## VIT_05s0094g00930 (HotDog ACOT-type domain-containing protein), Vitis vinifera [F6HAX8]

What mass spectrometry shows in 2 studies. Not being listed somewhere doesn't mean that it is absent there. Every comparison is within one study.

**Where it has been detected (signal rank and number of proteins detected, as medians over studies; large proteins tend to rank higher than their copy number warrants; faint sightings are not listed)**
  leaf petiole (Vitis vinifera with Grapevine red blotch virus); #2600 of 4000 (1 study)

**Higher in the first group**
  veraison vs pre-veraison — berry mesocarp of Niagara Rosada grapevine — 2.6× (n=3)

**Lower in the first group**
  post-veraison vs veraison — berry mesocarp of Niagara Rosada grapevine — 1.8× (n=3)